**Bifunctional purine biosynthesis protein ade10 (ade10), Schizosaccharomyces pombe**

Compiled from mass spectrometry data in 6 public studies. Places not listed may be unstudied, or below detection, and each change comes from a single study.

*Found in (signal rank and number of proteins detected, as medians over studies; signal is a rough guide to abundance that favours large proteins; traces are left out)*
* cultured cells [rank 82 of 1800 (4 studies, 57 to 160)]

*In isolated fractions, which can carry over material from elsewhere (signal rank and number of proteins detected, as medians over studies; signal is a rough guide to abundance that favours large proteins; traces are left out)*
* cultured cells, culture medium [rank 170 of 2800 (1 study)]

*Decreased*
* phosphate-free medium for 24 h vs before starvation — Schizosaccharomyces pombe whole-cell lysates — 1.3x